Title: Zymomonas mobilis ZMO1010 Cytoplasmic protein

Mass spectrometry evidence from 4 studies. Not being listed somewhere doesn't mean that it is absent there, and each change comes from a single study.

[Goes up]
- cell pellets of Zymomonas mobilis ZM4 expressing Caulobacter crescentus glycosyl hydrolase GH3; cellobiose-adapted growth vs glucose growth: 4.1x (n=3)
- cell pellets of Zymomonas mobilis ZM4 expressing Caulobacter crescentus glycosyl hydrolase GH3; sucrose-adapted growth vs glucose growth: 1.7x (n=3)
- Zymomonas mobilis ZM4 cells grown in rich medium with glucose; aerobic vs anaerobic growth, rich medium, stationary phase: 1.7x (n=3)
- Zymomonas mobilis ZM4 cultures grown anaerobically; 0.3 M ethanol vs untreated minimal medium: 1.9x (n=3)
- Zymomonas mobilis ZM4 cultures grown anaerobically; 0.6 M ethanol vs untreated minimal medium: 1.9x (n=3)
- Zymomonas mobilis ZM4 cultures grown anaerobically; 0.8 M ethanol vs untreated minimal medium: 2.1x (n=3)

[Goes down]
- anaerobic minimal-medium cultures of Zymomonas mobilis ZM4 grown on glucose; ammonium-limited shift to N2 fixation (2 h) vs ammonium-replete control at 2 h: 1.5x (n=2)